## PF3D7_0930600.1, Peptidyl-prolyl cis-trans isomerase in Plasmodium falciparum [Q8I2K8]

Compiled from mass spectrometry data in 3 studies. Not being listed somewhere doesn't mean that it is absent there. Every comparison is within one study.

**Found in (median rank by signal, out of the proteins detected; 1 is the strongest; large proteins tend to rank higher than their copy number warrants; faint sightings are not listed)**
  gametocytes [#1400 of 4300 (1 study)]
  cultured cells [#1800 of 3800 (2 studies, 1600 to 2000)]
  asexual blood stage (Plasmodium falciparum with Homo sapiens) [#3200 of 5900 (1 study)]